Membrane proteome of Pseudomonas aeruginosa PAO1 solubilised in DIBMA polymer nanodiscs [1-227 of 3644]

Pseudomonas aeruginosa PAO1, an opportunistic pathogen, was grown in LB medium to stationary phase. Membranes were collected by ultracentrifugation and then solubilised with the diisobutylene/maleic acid copolymer DIBMA, which extracts membrane proteins into small lipid-containing nanodiscs without detergent. The solubilised material was separated by size-exclusion chromatography to resolve protein complexes by size, and the fractions were combined here to give one overall membrane library.

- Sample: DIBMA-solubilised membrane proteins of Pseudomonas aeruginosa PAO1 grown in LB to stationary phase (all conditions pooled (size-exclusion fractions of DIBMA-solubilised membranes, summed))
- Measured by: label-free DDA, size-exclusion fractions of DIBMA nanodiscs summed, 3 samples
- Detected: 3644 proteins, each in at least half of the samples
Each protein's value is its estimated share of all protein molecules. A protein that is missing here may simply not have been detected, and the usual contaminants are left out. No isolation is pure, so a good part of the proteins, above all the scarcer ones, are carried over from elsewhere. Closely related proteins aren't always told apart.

| gene or accession | protein id | name | share (%) |
| --- | --- | --- | --- |
| hupB | P05384 | DNA-binding protein HU-beta | 1.8 |
| PA3309 | PA3309 | conserved hypothetical protein | 1.4 |
| pilA | P04739 | Type IV major pilin protein PilA | 1.4 |
| tufA | P09591 | Elongation factor Tu | 1.1 |
| groEL | P30718 | Chaperonin GroEL | 1.1 |
| rplS | Q9HXQ2 | Large ribosomal subunit protein bL19 | 1 |
| atpA | Q9HT18 | ATP synthase subunit alpha | 1 |
| rplJ | Q9HWC7 | Large ribosomal subunit protein uL10 | 1 |
| rplR | Q9HWF1 | Large ribosomal subunit protein uL18 | 1 |
| rpmC | Q9HWE3 | Large ribosomal subunit protein uL29 | 0.94 |
| atpD | Q9HT20 | ATP synthase subunit beta | 0.93 |
| oprI | P11221 | Major outer membrane lipoprotein | 0.89 |
| rplA | Q9HWC6 | Large ribosomal subunit protein uL1 | 0.87 |
| rplO | Q9HWF4 | Large ribosomal subunit protein uL15 | 0.85 |
| rpsG | Q9HWD1 | Small ribosomal subunit protein uS7 | 0.81 |
| rpsN | Q9HWE8 | Small ribosomal subunit protein uS14 | 0.78 |
| rplE | Q9HWE7 | Large ribosomal subunit protein uL5 | 0.76 |
| rpsU | Q9I5V8 | Small ribosomal subunit protein bS21 | 0.75 |
| rplL | Q9HWC8 | Large ribosomal subunit protein bL12 | 0.75 |
| rpsP | Q9HXP9 | Small ribosomal subunit protein bS16 | 0.74 |
| rplP | Q9HWE2 | Large ribosomal subunit protein uL16 | 0.72 |
| groES | P30720 | Co-chaperonin GroES | 0.71 |
| rpsE | Q9HWF2 | Small ribosomal subunit protein uS5 | 0.71 |
| rplU | Q9HVL6 | Large ribosomal subunit protein bL21 | 0.71 |
| atpC | Q9HT21 | ATP synthase epsilon chain | 0.71 |
| rplI | Q9HUN2 | Large ribosomal subunit protein bL9 | 0.71 |
| rplF | Q9HWF0 | Large ribosomal subunit protein uL6 | 0.7 |
| rpsD | O52759 | Small ribosomal subunit protein uS4 | 0.7 |
| rplT | Q9I0A2 | Large ribosomal subunit protein bL20 | 0.7 |
| atpF | Q9HT16 | ATP synthase subunit b | 0.68 |
| rpsO | Q9HV58 | Small ribosomal subunit protein uS15 | 0.68 |
| rpsK | Q9HWF8 | Small ribosomal subunit protein uS11 | 0.68 |
| rplV | Q9HWE0 | Large ribosomal subunit protein uL22 | 0.66 |
| rplB | Q9HWD8 | Large ribosomal subunit protein uL2 | 0.63 |
| rplN | Q9HWE5 | Large ribosomal subunit protein uL14 | 0.61 |
| rpmH | P29436 | Large ribosomal subunit protein bL34 | 0.6 |
| rpsH | Q9HWE9 | Small ribosomal subunit protein uS8 | 0.59 |
| rpmG | Q9HTN9 | Large ribosomal subunit protein bL33 | 0.58 |
| rpsI | Q9HVY3 | Small ribosomal subunit protein uS9 | 0.55 |
| rpsM | Q9HWF7 | Small ribosomal subunit protein uS13 | 0.54 |
| rpsJ | Q9HWD4 | Small ribosomal subunit protein uS10 | 0.54 |
| rpsQ | Q9HWE4 | Small ribosomal subunit protein uS17 | 0.53 |
| rpsS | Q9HWD9 | Small ribosomal subunit protein uS19 | 0.52 |
| PA1584 | PA1584 | succinate dehydrogenase (B subunit) | 0.51 |
| rpsB | O82850 | Small ribosomal subunit protein uS2 | 0.51 |
| rplD | Q9HWD6 | Large ribosomal subunit protein uL4 | 0.49 |
| PA0139 | PA0139 | alkyl hydroperoxide reductase subunit C | 0.48 |
| rpsL | Q9HWD0 | Small ribosomal subunit protein uS12 | 0.47 |
| rplQ | O52761 | Large ribosomal subunit protein bL17 | 0.47 |
| PA4315 | PA4315 | transcriptional regulator MvaT, P16 subunit | 0.47 |
| acpP1 | O54439 | Acyl carrier protein 1 | 0.45 |
| arcB | P08308 | Ornithine carbamoyltransferase, catabolic | 0.44 |
| rpsR | Q9HUN0 | Small ribosomal subunit protein bS18 | 0.44 |
| rpmA | Q9HVL7 | Large ribosomal subunit protein bL27 | 0.44 |
| rplK | Q9HWC5 | Large ribosomal subunit protein uL11 | 0.43 |
| PA3822 | PA3822 | conserved hypothetical protein | 0.42 |
| rplC | Q9HWD5 | Large ribosomal subunit protein uL3 | 0.42 |
| PA5060 | PA5060 | polyhydroxyalkanoate synthesis protein PhaF | 0.42 |
| rpsF | Q9HUM9 | Small ribosomal subunit protein bS6 | 0.42 |
| PA1583 | PA1583 | succinate dehydrogenase (A subunit) | 0.42 |
| pal | Q9I4Z4 | Peptidoglycan-associated lipoprotein | 0.41 |
| rplM | Q9HVY2 | Large ribosomal subunit protein uL13 | 0.4 |
| rpmB | Q9HTN8 | Large ribosomal subunit protein bL28 | 0.4 |
| rplW | Q9HWD7 | Large ribosomal subunit protein uL23 | 0.39 |
| rpmF | Q9HZN4 | Large ribosomal subunit protein bL32 | 0.39 |
| atpH | Q9HT17 | ATP synthase subunit delta | 0.38 |
| rplY | Q9HVC4 | Large ribosomal subunit protein bL25 | 0.38 |
| fusA | Q9HWD2 | Elongation factor G 1 | 0.38 |
| fliC | P72151 | B-type flagellin | 0.37 |
| PA5300 | PA5300 | cytochrome c5 | 0.37 |
| rpsA | Q9HZ71 | Small ribosomal subunit protein bS1 | 0.36 |
| PA0456 | PA0456 | probable cold-shock protein | 0.36 |
| rpmD | Q9HWF3 | Large ribosomal subunit protein uL30 | 0.35 |
| PA3940 | PA3940 | probable DNA binding protein | 0.34 |
| rplX | Q9HWE6 | Large ribosomal subunit protein uL24 | 0.34 |
| sucC | P53593 | Succinate--CoA ligase [ADP-forming] subunit beta | 0.34 |
| tsf | O82851 | Elongation factor Ts | 0.33 |
| PA1553 | PA1553 | Cytochrome c oxidase, cbb3-type, CcoO subunit | 0.33 |
| dnaK | Q9HV43 | Chaperone protein DnaK | 0.33 |
| PA2623 | PA2623 | isocitrate dehydrogenase | 0.32 |
| PA0962 | PA0962 | DNA-binding protein from starved cells, Dps | 0.32 |
| PA3040 | PA3040 | conserved hypothetical protein | 0.3 |
| PA4429 | PA4429 | probable cytochrome c1 precursor | 0.29 |
| PA1159 | PA1159 | probable cold-shock protein | 0.29 |
| arcA | P13981 | Arginine deiminase | 0.29 |
| rpsT | Q9HVM1 | Small ribosomal subunit protein bS20 | 0.28 |
| PA4463 | PA4463 | conserved hypothetical protein | 0.28 |
| PA3692 | PA3692 | Lipotoxon F, LptF | 0.27 |
| tig | Q9I2U2 | Trigger factor | 0.26 |
| PA5178 | PA5178 | conserved hypothetical protein | 0.26 |
| lpdG | Q9I3D1 | Dihydrolipoyl dehydrogenase | 0.26 |
| algP | P15276 | Transcriptional regulatory protein AlgP | 0.26 |
| rpsC | Q9HWE1 | Small ribosomal subunit protein uS3 | 0.26 |
| PA3533 | PA3533 |  | 0.25 |
| atpG | Q9HT19 | ATP synthase gamma chain | 0.25 |
| etfB | Q9HZP6 | Electron transfer flavoprotein subunit beta | 0.25 |
| sucD | Q51567 | Succinate--CoA ligase [ADP-forming] subunit alpha | 0.25 |
| ndk | Q59636 | Nucleoside diphosphate kinase | 0.24 |
| PA4441 | PA4441 | hypothetical protein | 0.24 |
| PA2667 | PA2667 |  | 0.24 |
| PA4431 | PA4431 | probable iron-sulfur protein | 0.23 |
| PA3529 | PA3529 | alkylhydroperoxide reductase C | 0.22 |
| rpmE | Q9HUD0 | Large ribosomal subunit protein bL31 | 0.21 |
| arcC | P13982 | Carbamate kinase | 0.21 |
| ribH | Q9HWX5 | 6,7-dimethyl-8-ribityllumazine synthase | 0.21 |
| PA4352 | PA4352 | conserved hypothetical protein | 0.21 |
| PA1555 | PA1555 | Cytochrome c oxidase, cbb3-type, CcoP subunit | 0.2 |
| etfA | Q9HZP7 | Electron transfer flavoprotein subunit alpha | 0.19 |
| katA | O52762 | Catalase A | 0.19 |
| trxA | Q9X2T1 | Thioredoxin | 0.19 |
| mscL | Q9HVH7 | Large-conductance mechanosensitive channel | 0.19 |
| pctA | G3XD24 | Methyl-accepting chemotaxis protein PctA | 0.18 |
| PA0070 | PA0070 |  | 0.18 |
| efp | Q9HZZ2 | Elongation factor P | 0.18 |
| sucB | Q9I3D2 | Dihydrolipoyllysine-residue succinyltransferase component of 2-oxoglutarate dehydrogenase complex | 0.18 |
| fur | Q03456 | Ferric uptake regulation protein | 0.18 |
| PA1582 | PA1582 | succinate dehydrogenase (D subunit) | 0.17 |
| clpP2 | Q9HYR9 | ATP-dependent Clp protease proteolytic subunit 2 | 0.17 |
| aceE | Q59637 | Pyruvate dehydrogenase E1 component | 0.17 |
| csrA | O69078 | Translational regulator CsrA | 0.16 |
| rpoA | O52760 | DNA-directed RNA polymerase subunit alpha | 0.16 |
| PA1556 | PA1556 | Cytochrome c oxidase, cbb3-type, CcoO subunit | 0.16 |
| PA1793 | PA1793 | peptidyl-prolyl cis-trans isomerase B | 0.16 |
| hcp1 | Q9I747 | Protein hcp1 | 0.15 |
| aceF | Q59638 | Dihydrolipoyllysine-residue acetyltransferase component of pyruvate dehydrogenase complex | 0.15 |
| PA4639 | PA4639 | hypothetical protein | 0.15 |
| PA0537 | PA0537 | conserved hypothetical protein | 0.15 |
| PA3001 | PA3001 | probable glyceraldehyde-3-phosphate dehydrogenase | 0.14 |
| PA1323 | PA1323 | hypothetical protein | 0.14 |
| braC | P21175 | Leucine-, isoleucine-, valine-, threonine-, and alanine-binding protein | 0.14 |
| sodB | P53641 | Superoxide dismutase [Fe] | 0.14 |
| cc4 | P00106 | Cytochrome c4 | 0.14 |
| lptH | Q9HVV7 | Lipopolysaccharide export system protein LptH | 0.14 |
| cbpD | Q9I589 | Chitin-binding protein CbpD | 0.14 |
| PA2754 | PA2754 | conserved hypothetical protein | 0.14 |
| PA4876 | PA4876 | osmotically inducible lipoprotein OsmE | 0.14 |
| PA3999 | PA3999 | D-ala-D-ala-carboxypeptidase | 0.14 |
| azu | P00282 | Azurin | 0.13 |
| eno | Q9HXZ5 | Enolase | 0.13 |
| PA2553 | PA2553 | probable acyl-CoA thiolase | 0.13 |
| PA1830 | PA1830 | hypothetical protein | 0.13 |
| PA0329 | Q9I6G2 | UPF0339 protein PA0329 | 0.13 |
| PA2331 | PA2331 | hypothetical protein | 0.13 |
| aotJ | G3XD47 | L-arginine-binding protein | 0.13 |
| PA3785 | PA3785 | putative copper binding protein | 0.13 |
| phhB | P43335 | Pterin-4-alpha-carbinolamine dehydratase | 0.13 |
| PA5258 | PA5258 | hypothetical protein | 0.13 |
| fabG | O54438 | 3-oxoacyl-[acyl-carrier-protein] reductase FabG | 0.13 |
| PA1805 | PA1805 | peptidyl-prolyl cis-trans isomerase D | 0.13 |
| nuoC | Q9I0J9 | NADH-quinone oxidoreductase subunit C/D | 0.13 |
| PA4370 | PA4370 | Insulin-cleaving metalloproteinase outer membrane protein precursor | 0.13 |
| PA3691 | PA3691 | hypothetical protein | 0.13 |
| nbdA | Q9HYT3 | Cyclic di-GMP phosphodiesterase NbdA | 0.13 |
| PA0856 | PA0856 | hypothetical protein | 0.13 |
| ahcY | Q9I685 | Adenosylhomocysteinase | 0.13 |
| PA0745 | PA0745 |  | 0.13 |
| PA4842 | PA4842 | hypothetical protein | 0.13 |
| dadA1 | Q9HTQ0 | D-amino acid dehydrogenase 1 | 0.13 |
| PA4611 | PA4611 | hypothetical protein | 0.13 |
| phzB2 | Q9S508 | Phenazine biosynthesis protein PhzB2 | 0.12 |
| nuoI | Q9I0J4 | NADH-quinone oxidoreductase subunit I | 0.12 |
| PA3262 | PA3262 | probable peptidyl-prolyl cis-trans isomerase, FkbP-type | 0.12 |
| acnB | Q9I2V5 | Aconitate hydratase B | 0.12 |
| PA1342 | Q9I402 | L-glutamate/L-aspartate-binding protein | 0.12 |
| frr | O82853 | Ribosome-recycling factor | 0.12 |
| pilJ | P42257 | Protein PilJ | 0.12 |
| nuoF | Q9I0J7 | NADH-quinone oxidoreductase subunit F | 0.12 |
| PA1464 | PA1464 | probable purine-binding chemotaxis protein | 0.12 |
| nuoE | Q9I0J8 | NADH-quinone oxidoreductase subunit E | 0.12 |
| nuoG | Q9I0J6 | NADH-quinone oxidoreductase subunit G | 0.12 |
| oprF | P13794 | Outer membrane porin F | 0.12 |
| ilvC | Q9HVA2 | Ketol-acid reductoisomerase (NADP(+)) | 0.11 |
| PA5288 | PA5288 | nitrogen regulatory protein P-II 2 | 0.11 |
| PA3801 | PA3801 | conserved hypothetical protein | 0.11 |
| tolB | P50601 | Tol-Pal system protein TolB | 0.11 |
| PA2000 | PA2000 | dehydrocarnitine CoA transferase, subunit B | 0.11 |
| PA4426 | PA4426 | conserved hypothetical protein | 0.11 |
| atpE | Q9HT15 | ATP synthase subunit c | 0.11 |
| hpd | Q9I576 | 4-hydroxyphenylpyruvate dioxygenase | 0.11 |
| infC | Q9I0A0 | Translation initiation factor IF-3 | 0.11 |
| PA4453 | PA4453 | putative phospholipid binding protein | 0.11 |
| atoB | Q9I2A8 | Acetyl-CoA acetyltransferase | 0.11 |
| PA5232 | PA5232 | conserved hypothetical protein | 0.11 |
| PA4739 | PA4739 | conserved hypothetical protein | 0.11 |
| mexA | P52477 | Multidrug resistance protein MexA | 0.1 |
| PA2575 | PA2575 | hypothetical protein | 0.1 |
| grpE | Q9HV42 | Protein GrpE | 0.1 |
| PA4395 | Q9HW11 | Cyclic di-GMP-binding protein PA4395 | 0.1 |
| PA0423 | Q9I690 | UPF0312 protein PA0423 | 0.1 |
| PA1339 | PA1339 |  | 0.1 |
| pnp | Q9HV59 | Polyribonucleotide nucleotidyltransferase | 0.098 |
| hemB | Q59643 | Delta-aminolevulinic acid dehydratase | 0.098 |
| PA0459 | PA0459 | probable ClpA/B protease ATP binding subunit | 0.097 |
| nuoB | Q9I0K0 | NADH-quinone oxidoreductase subunit B | 0.097 |
| pilO | G3XD51 | Type IV pilus inner membrane component PilO | 0.097 |
| PA5339 | PA5339 | conserved hypothetical protein | 0.096 |
| fimV | Q9HZA6 | Motility hub protein FimV | 0.095 |
| PA3647 | Q9HXY5 | Skp-like protein | 0.095 |
| PA2622 | PA2622 | cold-shock protein CspD | 0.094 |
| PA4131 | PA4131 | probable iron-sulfur protein | 0.094 |
| hupA | Q9HTL0 | DNA-binding protein HU-alpha | 0.094 |
| PA0122 | PA0122 |  | 0.093 |
| PA0266 | PA0266 | delta-aminovalerate aminotransferase | 0.093 |
| PA0795 | PA0795 | citrate synthase 2 | 0.093 |
| rpoB | Q51561 | DNA-directed RNA polymerase subunit beta | 0.091 |
| rpoC | Q9HWC9 | DNA-directed RNA polymerase subunit beta' | 0.091 |
| PA1609 | PA1609 | beta-ketoacyl-ACP synthase I | 0.091 |
| htpG | Q9I3C5 | Chaperone protein HtpG | 0.089 |
| PA0141 | PA0141 | conserved hypothetical protein | 0.089 |
| greA | Q9HV46 | Transcription elongation factor GreA | 0.089 |
| adk | Q9HXV4 | Adenylate kinase | 0.089 |
| mqo1 | Q9HYF4 | Probable malate:quinone oxidoreductase 1 | 0.088 |
| xcpT | Q00514 | Type II secretion system core protein G | 0.088 |
| PA4942 | PA4942 | protease subunit HflK | 0.087 |
| PA3150 | PA3150 | LPS biosynthesis protein WbpG | 0.087 |
| PA5285 | PA5285 |  | 0.087 |
| PA4941 | PA4941 | protease subunit HflC | 0.086 |
| zipA | Q9I3I5 | Cell division protein ZipA | 0.086 |
| PA5446 | PA5446 | hypothetical protein | 0.086 |
| gcvH2 | Q9HTX6 | Glycine cleavage system H protein 2 | 0.086 |
| PA5475 | Q9HT95 | Acetyltransferase PA5475 | 0.086 |
| pilN | G3XD30 | Type IV pilus inner membrane component PilN | 0.086 |
| aruC | O30508 | Succinylornithine transaminase/acetylornithine aminotransferase | 0.086 |
| ppa | Q9HWZ6 | Inorganic pyrophosphatase | 0.085 |
| pchB | Q51507 | Isochorismate pyruvate lyase | 0.084 |
| PA0546 | PA0546 | methionine adenosyltransferase | 0.084 |
| PA4495 | PA4495 | hypothetical protein | 0.084 |

Values are each protein's share of the total summed signal, not absolute amounts. Ribosomal proteins, elongation factor Tu, GroEL/GroES and the nucleoid protein HU rank near the top. Ribosomes and nucleoid material sediment together with membranes during ultracentrifugation, so this is a crude membrane fraction rather than pure membrane. Genuine membrane components are also prominent, including the F1Fo ATP synthase subunits, the outer membrane lipoprotein OprI, the type IV pilin PilA and succinate dehydrogenase subunit B.